RHTO_06123, Endothelin-converting enzyme, metalloendopeptidase, Rhodotorula toruloides

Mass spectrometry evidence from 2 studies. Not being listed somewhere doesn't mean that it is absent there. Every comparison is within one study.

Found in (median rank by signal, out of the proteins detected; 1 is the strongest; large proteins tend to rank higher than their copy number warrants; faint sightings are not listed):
- cultured cells  no. 1700 of 3000 (2 studies, 1400 to 1900)

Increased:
- 120 h stationary phase vs 48 h exponential phase, in Rhodotorula toruloides cells grown on xylose in batch bioreactors: 3.5x (n=3)
- 168 h late stationary phase vs 48 h exponential phase, in Rhodotorula toruloides cells grown on xylose in batch bioreactors: 4.8x (n=3)